# Xenopus laevis lap3.L, Cytosol aminopeptidase [A0A1L8HTP1]

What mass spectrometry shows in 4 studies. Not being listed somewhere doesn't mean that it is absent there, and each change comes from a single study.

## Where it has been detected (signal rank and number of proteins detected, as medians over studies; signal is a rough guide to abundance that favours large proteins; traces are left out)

* animal cap blastomeres [rank 5 of 740 (1 study)]
* D11 blastomere [rank 96 of 430 (1 study)]
* oocytes [rank 580 of 5100 (1 study)]

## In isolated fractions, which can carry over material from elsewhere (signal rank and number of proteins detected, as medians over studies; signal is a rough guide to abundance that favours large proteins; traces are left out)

* D11 blastomere, aspirated subcellular portion [rank 120 of 1200 (1 study)]
* egg extract, sucrose gradient fraction [rank 280 of 2000 (1 study)]